atp1a1.S (Sodium/potassium-transporting ATPase subunit alpha), Xenopus laevis [Q7ZSX5]

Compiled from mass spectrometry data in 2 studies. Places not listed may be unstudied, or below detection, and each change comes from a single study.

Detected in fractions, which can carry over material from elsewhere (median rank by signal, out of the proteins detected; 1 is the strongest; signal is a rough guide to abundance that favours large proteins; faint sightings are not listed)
- egg extract, sucrose gradient fraction; rank 250 of 2000 (1 study)

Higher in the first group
- Xenopus laevis A6-MCI kidney epithelial cells (inducible Multicilin); dexamethasone (8 h) vs not induced: 2.1× (n=3)
- Xenopus laevis A6-MCI kidney epithelial cells (inducible Multicilin); dexamethasone (16 h) vs not induced: 1.5× (n=3)